## SLC5A2 – Sodium/glucose cotransporter 2, Homo sapiens

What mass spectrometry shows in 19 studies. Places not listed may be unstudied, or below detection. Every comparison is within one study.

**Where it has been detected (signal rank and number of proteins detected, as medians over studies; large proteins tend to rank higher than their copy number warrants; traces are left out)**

kidney cortex	#670 of 4600 (2 studies, 650 to 690)
kidney tubulointerstitium	#1600 of 6800 (1 study)
kidney	#1000 of 2800 (8 studies, middle half 720 to 1300)
tubulointerstitium	#760 of 1300 (1 study)
kidney tubules	#1600 of 5000 (1 study)
urine	#1200 of 2200 (3 studies, 1200 to 1600)

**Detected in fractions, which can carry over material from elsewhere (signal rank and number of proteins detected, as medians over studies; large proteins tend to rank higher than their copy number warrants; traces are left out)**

urine, extracellular vesicles	#210 of 1000 (2 studies, 160 to 260)

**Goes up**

extracellular vesicles isolated from human amniotic fluid | term vs second trimester gestation | 4.9x (n=6)

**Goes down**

adjacent non-tumour kidney tissue from patients with chromophobe renal cell carcinoma | chromophobe renal cell carcinoma tumour vs adjacent healthy kidney tissue | quantified only in healthy kidney (n=10)